**Chlamydomonas reinhardtii Carbonic anhydrase 1 (CAH1)**

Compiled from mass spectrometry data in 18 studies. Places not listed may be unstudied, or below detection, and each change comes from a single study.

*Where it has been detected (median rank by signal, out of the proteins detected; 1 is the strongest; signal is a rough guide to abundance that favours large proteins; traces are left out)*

- cultured cells	#200 of 2000 (16 studies, middle half 38 to 540)

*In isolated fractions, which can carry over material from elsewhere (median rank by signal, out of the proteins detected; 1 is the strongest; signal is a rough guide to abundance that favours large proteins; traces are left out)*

- culture medium	#1 of 450 (1 study)
- cultured cells, culture medium	#9 of 690 (1 study)

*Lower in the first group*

- high light for 24 h vs normal light, in Chlamydomonas reinhardtii cells grown photoautotrophically in TP medium (strains CC-124, CC-125 and CC-4375 IFT46::YFP): 3.7-fold (n=12)
- raif1 mutant vs wild type, in Chlamydomonas reinhardtii cells grown in TAP medium in the dark: 34-fold (n=2)